# TRPV5, Transient receptor potential cation channel subfamily V member 5, Homo sapiens [Q9NQA5]

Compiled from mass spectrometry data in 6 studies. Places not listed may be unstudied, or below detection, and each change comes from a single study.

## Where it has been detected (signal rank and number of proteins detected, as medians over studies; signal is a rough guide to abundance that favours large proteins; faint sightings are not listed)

* chorionic villi | #920 of 1500 (1 study)
* MO3.13 cells | #1100 of 1700 (1 study)
* decidua | #1300 of 1900 (1 study)
* BT-549 cells | #4600 of 7000 (1 study)

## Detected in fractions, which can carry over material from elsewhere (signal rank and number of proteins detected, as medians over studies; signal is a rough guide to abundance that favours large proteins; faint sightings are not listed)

* urine, extracellular vesicles | #330 of 1600 (2 studies, 300 to 360)